**atp14, ATP synthase subunit H, mitochondrial in Schizosaccharomyces pombe**

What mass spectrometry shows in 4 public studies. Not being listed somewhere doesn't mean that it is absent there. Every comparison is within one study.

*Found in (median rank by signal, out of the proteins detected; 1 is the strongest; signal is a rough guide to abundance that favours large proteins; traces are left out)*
* cultured cells: no. 1300 of 2400 (3 studies, 1000 to 1800)

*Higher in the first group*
* phosphate-free medium for 4 h vs before starvation, in Schizosaccharomyces pombe whole-cell lysates: 1.4-fold
* phosphate-free medium for 8 h vs before starvation, in Schizosaccharomyces pombe whole-cell lysates: 2-fold
* phosphate-free medium for 12 h vs before starvation, in Schizosaccharomyces pombe whole-cell lysates: 2.5-fold
* phosphate-free medium for 24 h vs before starvation, in Schizosaccharomyces pombe whole-cell lysates: 3.2-fold